VPS25 (ESCRT-II complex subunit VPS25), Gallus gallus

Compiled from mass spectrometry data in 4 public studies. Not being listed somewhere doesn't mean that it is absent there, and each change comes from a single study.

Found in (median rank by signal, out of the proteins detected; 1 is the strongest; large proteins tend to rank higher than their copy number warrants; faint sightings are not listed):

• chondrogenic micromass culture: #1100 of 5900 (1 study)
• midbrain: #2000 of 5800 (1 study)
• DT40 cells: #2100 of 6100 (1 study)

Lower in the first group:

• chondrogenic micromass cultures from chicken embryonic limb bud chondroprogenitor cells; day 6 vs day 1 of chondrogenic culture: 1.8-fold (n=3)

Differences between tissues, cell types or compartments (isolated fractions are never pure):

• Gallus gallus embryo cells; migrasomes (collagen) vs cell body: 1.4-fold lower (n=3)
• Gallus gallus embryo cells; migrasomes (trypsin) vs cell body: 1.6-fold lower (n=2)